Title: CBR1, Carbonyl reductase [NADPH] 1 in Sus scrofa

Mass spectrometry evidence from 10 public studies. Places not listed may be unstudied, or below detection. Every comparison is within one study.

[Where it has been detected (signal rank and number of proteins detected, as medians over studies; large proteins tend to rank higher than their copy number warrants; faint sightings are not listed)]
Sertoli cells | rank 22 of 59 (1 study)
vocal fold | rank 150 of 1600 (1 study)
pancreatic ductal organoids | rank 670 of 8300 (1 study)
heart left ventricle | rank 560 of 3500 (1 study)
breast | rank 480 of 2200 (1 study)
retina | rank 450 of 650 (1 study)
pancreas | rank 2500 of 6500 (2 studies, 700 to 4200)

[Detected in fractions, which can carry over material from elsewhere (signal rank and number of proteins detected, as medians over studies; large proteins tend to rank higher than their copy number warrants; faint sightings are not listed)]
liver, microsomes | rank 34 of 240 (1 study)
seminal plasma, extracellular vesicles | rank 450 of 1700 (1 study)

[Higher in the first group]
postnatal day 28 vs adult [liver microsomes of Göttingen minipigs]: 2-fold (n=4)
postnatal day 1 vs adult [liver microsomes of Göttingen minipigs]: 1.8-fold (n=4)

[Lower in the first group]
female vs male [liver microsomes of adult Göttingen minipigs]: 2.3-fold (n=4)